Zea mays ZEAMMB73_Zm00001d033666 – Putative plastid-lipid-associated protein 4 chloroplastic

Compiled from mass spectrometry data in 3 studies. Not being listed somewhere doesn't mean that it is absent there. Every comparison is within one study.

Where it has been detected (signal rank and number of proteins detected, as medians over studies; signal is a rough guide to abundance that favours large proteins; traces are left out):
leaf: no. 66 of 1700 (1 study)
leaf (Zea mays with Bipolaris maydis): no. 380 of 680 (1 study)

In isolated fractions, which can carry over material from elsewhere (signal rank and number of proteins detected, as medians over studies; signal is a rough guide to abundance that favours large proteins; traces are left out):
leaf, depleted of abundant proteins: no. 220 of 2100 (1 study)

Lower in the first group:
drought (10 days) vs well-watered, in inbred B73, in RuBisCO-depleted leaf extracts of maize inbred B73: 1.6× (n=3)